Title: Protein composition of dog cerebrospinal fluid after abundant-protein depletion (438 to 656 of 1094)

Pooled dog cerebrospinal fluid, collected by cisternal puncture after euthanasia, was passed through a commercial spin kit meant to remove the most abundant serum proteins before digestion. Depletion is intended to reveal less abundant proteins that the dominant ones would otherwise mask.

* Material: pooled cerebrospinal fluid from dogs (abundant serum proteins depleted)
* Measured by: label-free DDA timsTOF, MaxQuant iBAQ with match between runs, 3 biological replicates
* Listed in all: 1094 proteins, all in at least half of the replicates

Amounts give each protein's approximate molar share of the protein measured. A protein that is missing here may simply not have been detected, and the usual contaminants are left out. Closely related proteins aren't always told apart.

438. LOC489647, Uncharacterized protein  63 ppm
439. PLXDC1, Plexin domain containing 1  62 ppm
440. CTSH, Cathepsin H  62 ppm
441. SPINK2, Serine peptidase inhibitor, Kazal type 2  62 ppm
442. NID1, Nidogen 1  62 ppm
443. COL3A1, Collagen type III alpha 1 chain  62 ppm
444. ELOB, Elongin B  61 ppm, detected in 2 of 3
445. SIAE, Sialic acid acetylesterase  60 ppm
446. CEL, Carboxyl ester lipase  60 ppm
447. MCAM, Uncharacterized protein  60 ppm
448. LAMA1, Laminin subunit alpha 1  60 ppm
449. OMD, Osteomodulin  59 ppm
450. CD99L2, CD99 molecule like 2  59 ppm
451. SOD2, Superoxide dismutase  59 ppm, detected in 2 of 3
452. GNPTG, N-acetylglucosamine-1-phosphate transferase subunit gamma  59 ppm
453. CHRDL1, Chordin like 1  58 ppm
454. PFN1, Profilin  58 ppm
455. FGFR2, Fibroblast growth factor receptor 2  58 ppm
456. ADGRL1, Adhesion G protein-coupled receptor L1  57 ppm
457. COCH, Cochlin  57 ppm
458. CD93, CD93 molecule  57 ppm
459. PTPRS, Protein-tyrosine-phosphatase  56 ppm
460. VNN1, Pantetheinase  55 ppm
461. CD44, CD44 antigen  54 ppm
462. S100A1, Protein S100  54 ppm, detected in 2 of 3
463. CDH11, Cadherin 11  54 ppm
464. J9P5C8, Ig-like domain-containing protein  54 ppm, detected in 2 of 3
465. PNOC, Prepronociceptin  54 ppm
466. LCP1, Lymphocyte cytosolic protein 1  54 ppm
467. BPNT1, 3(2), 5-bisphosphate nucleotidase 1  53 ppm, detected in 2 of 3
468. GALNT2, Polypeptide N-acetylgalactosaminyltransferase  53 ppm
469. FCMR, Fc fragment of IgM receptor  53 ppm
470. PEPD, Peptidase D  53 ppm
471. NID2, Nidogen 2  52 ppm
472. F1PHL7, IGv domain-containing protein  52 ppm
473. IL6ST, Interleukin 6 signal transducer  52 ppm
474. ASAH1, N-acylsphingosine amidohydrolase 1  51 ppm, detected in 2 of 3
475. CADM1, Cell adhesion molecule 1  51 ppm
476. LYVE1, Lymphatic vessel endothelial hyaluronan receptor 1  51 ppm
477. LAMA2, Laminin subunit alpha 2  51 ppm
478. ACHE, Carboxylic ester hydrolase  50 ppm
479. LTBP1, Latent transforming growth factor beta binding protein 1  50 ppm
480. L7N0E8, Ig-like domain-containing protein  50 ppm
481. TWF1, Twinfilin actin binding protein 1  50 ppm
482. COL6A3, Collagen type VI alpha 3 chain  50 ppm
483. MAN2A1, Alpha-mannosidase  50 ppm
484. YWHAB, Tyrosine 3-monooxygenase/tryptophan 5-monooxygenase activation protein beta  49 ppm
485. PTPRN2, Protein tyrosine phosphatase receptor type N2  49 ppm
486. ISLR, Immunoglobulin superfamily containing leucine rich repeat  49 ppm
487. MELTF, Melanotransferrin  49 ppm
488. WFDC2, WAP four-disulfide core domain protein 2  49 ppm
489. BPNT2, 3(2), 5-bisphosphate nucleotidase 2  48 ppm
490. ACTC1, Actin alpha cardiac muscle 1  48 ppm, detected in 2 of 3
491. ITIH3, Uncharacterized protein  48 ppm
492. IGFBP3, Insulin-like growth factor-binding protein 3  48 ppm
493. NPTXR, Uncharacterized protein  48 ppm
494. PRKCSH, Glucosidase 2 subunit beta  47 ppm
495. YWHAE, 14_3_3 domain-containing protein  47 ppm, detected in 2 of 3
496. NEO1, Neogenin 1  47 ppm
497. CBLN1, Cerebellin 1 precursor  47 ppm
498. LRP1, LDL receptor related protein 1  45 ppm
499. A0A5F4D3E6, Ig-like domain-containing protein  45 ppm
500. PDGFB, Platelet-derived growth factor subunit B  45 ppm
501. TGFBR3, Transforming growth factor beta receptor 3  44 ppm
502. B3GNT2, Hexosyltransferase  44 ppm
503. PLOD1, Procollagen-lysine 5-dioxygenase  44 ppm
504. RETN, Resistin  44 ppm
505. A0A5F4BYJ5, Uncharacterized protein  44 ppm
506. PLD3, Phospholipase D family member 3  43 ppm
507. ADAM15, ADAM metallopeptidase domain 15  43 ppm
508. SEMA6D, Semaphorin 6D  43 ppm
509. FRRS1L, Ferric chelate reductase 1 like  43 ppm
510. S100A13, S100 calcium binding protein A13  43 ppm
511. SLC5A5, Solute carrier family 5 member 5  43 ppm
512. DNPEP, Aspartyl aminopeptidase  43 ppm, detected in 2 of 3
513. LAMB1, Laminin subunit beta 1  42 ppm
514. FTL, Ferritin light chain  42 ppm
515. RPL23, Large ribosomal subunit protein uL14  42 ppm, detected in 2 of 3
516. COMP, Cartilage oligomeric matrix protein  42 ppm
517. DYNLL2, Dynein light chain  42 ppm
518. LGMN, Asparaginyl endopeptidase  42 ppm
519. C3H4orf48, Uncharacterized protein  42 ppm
520. MINPP1, Multiple inositol-polyphosphate phosphatase 1  42 ppm
521. A0A5F4DCA5, Ig-like domain-containing protein  41 ppm, detected in 2 of 3
522. ARHGDIA, Rho GDP dissociation inhibitor alpha  41 ppm
523. KIAA1549L, KIAA1549 like  41 ppm
524. CARTPT, Cocaine- and amphetamine-regulated transcript protein  41 ppm
525. HTRA1, HtrA serine peptidase 1  40 ppm
526. NAPA, NSF attachment protein alpha  40 ppm
527. MANEAL, Mannosidase endo-alpha like  40 ppm
528. CPED1, Cadherin like and PC-esterase domain containing 1  40 ppm
529. CSRP1, Cysteine and glycine rich protein 1  40 ppm
530. PLAUR, Plasminogen activator, urokinase receptor  39 ppm
531. NXPH1, Neurexophilin  39 ppm
532. C8G, Complement C8 gamma chain  39 ppm
533. PTN, Pleiotrophin  39 ppm
534. CLEC11A, C-type lectin domain containing 11A  39 ppm
535. HEXB, Beta-N-acetylhexosaminidase  39 ppm
536. HSP90AB1, HATPase_c domain-containing protein  38 ppm
537. MARCKS, Uncharacterized protein  38 ppm, detected in 2 of 3
538. TNN, Tenascin N  38 ppm
539. CXCL16, C-X-C motif chemokine 16  38 ppm
540. RBP1, Retinol binding protein 1  38 ppm, detected in 2 of 3
541. PCMT1, Protein-L-isoaspartate O-methyltransferase  38 ppm
542. TBX20, T-box transcription factor 20  37 ppm, detected in 2 of 3
543. CD163, Scavenger receptor cysteine-rich type 1 protein M130  37 ppm
544. NRXN1, Uncharacterized protein  37 ppm
545. ADAM22, ADAM metallopeptidase domain 22  35 ppm
546. CLIC1, Chloride intracellular channel protein  35 ppm
547. LOC475497, Uncharacterized protein  35 ppm
548. PSMB3, Proteasome subunit beta  35 ppm
549. GPM6A, Glycoprotein M6A  35 ppm
550. COL4A2, Collagen type IV alpha 2 chain  35 ppm
551. PRDX1, Peroxiredoxin-1  35 ppm
552. SLC3A2, Solute carrier family 3 member 2  34 ppm
553. HAVCR1, Uncharacterized protein  34 ppm
554. CKB, Creatine kinase B-type  34 ppm
555. MVP, Major vault protein  34 ppm
556. C1QL1, Complement C1q like 1  33 ppm, detected in 2 of 3
557. FSTL4, Follistatin like 4  33 ppm
558. MMP19, Matrix metallopeptidase 19  33 ppm
559. PCDH1, Protocadherin 1  33 ppm
560. PPIC, Peptidyl-prolyl cis-trans isomerase  32 ppm
561. H2AC7, Histone H2A  32 ppm, detected in 2 of 3
562. ACAN, Aggrecan core protein  32 ppm
563. MLEC, Malectin  32 ppm, detected in 2 of 3
564. PRG4, Proteoglycan 4  31 ppm
565. LAMB2, Laminin subunit beta 2  31 ppm
566. GALNT1, Polypeptide N-acetylgalactosaminyltransferase  31 ppm
567. LOC484897, Uncharacterized protein  31 ppm
568. LY86, Lymphocyte antigen 86  31 ppm, detected in 2 of 3
569. ATP1B1, Sodium/potassium-transporting ATPase subunit beta  31 ppm
570. POMGNT1, Protein O-linked-mannose beta-1,2-N-acetylglucosaminyltransferase 1  30 ppm
571. LOC479912, Glutathione transferase  29 ppm, detected in 2 of 3
572. THBS2, Thrombospondin 2  29 ppm
573. PTPRD, Protein-tyrosine-phosphatase  29 ppm
574. GNG12, Guanine nucleotide-binding protein subunit gamma  29 ppm, detected in 2 of 3
575. MANSC1, MANSC domain containing 1  29 ppm
576. SLC38A10, Solute carrier family 38 member 10  29 ppm
577. MAG, Myelin associated glycoprotein  29 ppm
578. FSTL5, Follistatin like 5  29 ppm
579. SGCE, Epsilon-sarcoglycan  28 ppm
580. MGAT2, Alpha-1,6-mannosyl-glycoprotein 2-beta-N-acetylglucosaminyltransferase  28 ppm
581. EFNB1, Ephrin B1  28 ppm
582. FSTL3, Follistatin like 3  28 ppm, detected in 2 of 3
583. LFNG, LFNG O-fucosylpeptide 3-beta-N-acetylglucosaminyltransferase  28 ppm
584. SRPX, Uncharacterized protein  28 ppm
585. P01784, Ig heavy chain V region GOM  28 ppm, detected in 2 of 3
586. CALB1, Calbindin  28 ppm, detected in 2 of 3
587. ADAMTS1, ADAM metallopeptidase with thrombospondin type 1 motif 1  28 ppm
588. RIDA, 2-iminobutanoate/2-iminopropanoate deaminase  28 ppm, detected in 2 of 3
589. CALR, Calreticulin  27 ppm
590. CSPG4, Chondroitin sulfate proteoglycan 4  27 ppm
591. CLIC4, Chloride intracellular channel protein  27 ppm
592. SIRPA, Uncharacterized protein  27 ppm
593. OMG, Oligodendrocyte myelin glycoprotein  27 ppm
594. SLITRK1, SLIT and NTRK like family member 1  27 ppm
595. BCAM, Basal cell adhesion molecule  27 ppm
596. RLBP1, Retinaldehyde binding protein 1  27 ppm, detected in 2 of 3
597. PDGFRB, Platelet-derived growth factor receptor beta  26 ppm
598. ANXA11, Annexin  26 ppm
599. KLK8, Uncharacterized protein  26 ppm
600. VWF, von Willebrand factor  25 ppm
601. PDIA6, Protein disulfide-isomerase A6  25 ppm
602. ICOSLG, Ig-like domain-containing protein  25 ppm, detected in 2 of 3
603. MAN2A2, Alpha-mannosidase  25 ppm
604. C1QTNF5, C1q and TNF related 5  25 ppm, detected in 2 of 3
605. GBA, Glucosylceramidase  25 ppm, detected in 2 of 3
606. CAPS, Calcyphosin  25 ppm, detected in 2 of 3
607. DNER, Delta/notch like EGF repeat containing  25 ppm
608. SEMA3G, Semaphorin 3G  24 ppm
609. NCAN, Neurocan  24 ppm
610. MYL6, Uncharacterized protein  24 ppm
611. CLSTN3, Calsyntenin 3  24 ppm
612. THBS1, Thrombospondin 1  24 ppm
613. SDK1, Sidekick cell adhesion molecule 1  24 ppm
614. CD48, CD48 molecule  24 ppm, detected in 2 of 3
615. A0A5B8JID5, Hemoglobin subunit alpha1  24 ppm, detected in 2 of 3
616. EZR, Ezrin  24 ppm
617. CBLN4, Cerebellin 4 precursor  24 ppm
618. SORT1, Sortilin 1  24 ppm
619. TNC, Tenascin C  24 ppm
620. NUCB2, Nucleobindin 2  23 ppm
621. ITGB2, Integrin beta  23 ppm
622. MSTN, Growth/differentiation factor 8  23 ppm, detected in 2 of 3
623. D5G335, Apolipoprotein E4  23 ppm, detected in 2 of 3
624. AEBP1, AE binding protein 1  23 ppm
625. PTPRK, Protein-tyrosine-phosphatase  23 ppm
626. XXYLT1, Xyloside xylosyltransferase 1  23 ppm
627. FUCA1, Tissue alpha-L-fucosidase  22 ppm
628. GRN, Granulin precursor  22 ppm
629. SNTB2, Syntrophin beta 2  22 ppm, detected in 2 of 3
630. PLA1A, Phospholipase A1 member A  22 ppm
631. TPM2, Tropomyosin 2  22 ppm
632. MASP1, Mannan binding lectin serine peptidase 1  22 ppm
633. PSMA5, Proteasome subunit alpha type  22 ppm
634. A0A5F4CZV7, Ig-like domain-containing protein  22 ppm
635. J9P9F2, CaMKII_AD domain-containing protein  22 ppm
636. CNTFR, Ciliary neurotrophic factor receptor subunit alpha  22 ppm
637. LCNL1, Lipocln_cytosolic_FA-bd_dom domain-containing protein  22 ppm
638. PTPRG, Protein-tyrosine-phosphatase  21 ppm
639. ARF3, Uncharacterized protein  21 ppm, detected in 2 of 3
640. PDIA3, Protein disulfide-isomerase  21 ppm
641. IFT27, Intraflagellar transport 27  21 ppm
642. MGAT1, Alpha-1,3-mannosyl-glycoprotein 2-beta-N-acetylglucosaminyltransferase  21 ppm
643. CEACAM1, Uncharacterized protein  21 ppm, detected in 2 of 3
644. C4BPB, Complement component 4 binding protein beta  21 ppm
645. ICAM3, Uncharacterized protein  21 ppm
646. GPC1, Glypican-1  21 ppm
647. ATP2B2, Calcium-transporting ATPase  21 ppm
648. AKR1B1, Aldo_ket_red domain-containing protein  21 ppm
649. LTBP4, Latent transforming growth factor beta binding protein 4  20 ppm
650. CKM, Creatine kinase M-type  20 ppm, detected in 2 of 3
651. HSP90B1, Endoplasmin  20 ppm
652. COL4A1, Collagen type IV alpha 1 chain  20 ppm
653. SORCS1, Sortilin related VPS10 domain containing receptor 1  20 ppm
654. HSPA8, Heat shock protein family A (Hsp70) member 8  20 ppm
655. IFT88, Intraflagellar transport 88  20 ppm
656. CPAMD8, C3 and PZP like alpha-2-macroglobulin domain containing 8  20 ppm